# Homo sapiens A8K3Y8 – Protein MEMO1

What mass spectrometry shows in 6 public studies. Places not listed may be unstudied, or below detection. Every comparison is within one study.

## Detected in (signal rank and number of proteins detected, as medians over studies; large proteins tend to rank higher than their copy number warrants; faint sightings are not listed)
- coronary artery smooth muscle cells; #1900 of 3600 (2 studies, 1800 to 1900)
- gingival fibroblasts (Homo sapiens with Human alphaherpesvirus 1); #2300 of 5200 (1 study)
- T2 cells; #2600 of 4700 (1 study)
- T24 cells; #3000 of 5700 (1 study)
- blood platelets; #2600 of 4100 (1 study)